**Glycine max LOC100811577, aspartate--tRNA ligase**

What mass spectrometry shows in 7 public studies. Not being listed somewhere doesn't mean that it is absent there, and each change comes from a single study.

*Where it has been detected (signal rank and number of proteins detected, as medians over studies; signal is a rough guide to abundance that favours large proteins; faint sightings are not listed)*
- radicle	no. 270 of 3100 (1 study)
- root	no. 440 of 5500 (1 study)
- leaf	no. 640 of 4500 (2 studies, 550 to 740)
- alternative protein food	no. 680 of 4300 (1 study)
- tofu	no. 460 of 1300 (1 study)
- seed	no. 750 of 3500 (1 study)
- miso (microbial community with Glycine max)	no. 450 of 1200 (1 study)